## Rattus norvegicus Glycoprotein endo-alpha-1,2-mannosidase (Manea)

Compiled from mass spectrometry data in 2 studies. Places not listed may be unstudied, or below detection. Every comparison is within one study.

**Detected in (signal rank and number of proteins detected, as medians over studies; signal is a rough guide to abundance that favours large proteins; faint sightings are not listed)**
- bone marrow mesenchymal stromal cells; rank 4800 of 7300 (1 study)

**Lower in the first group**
- membrane-enriched fraction of rat L6 myoblast cell line differentiated into myotubes; 3 days of differentiation vs undifferentiated myoblasts: 2x (n=3)
- membrane-enriched fraction of rat L6 myoblast cell line differentiated into myotubes; 7-day myotubes vs undifferentiated myoblasts: 2.2x (n=3)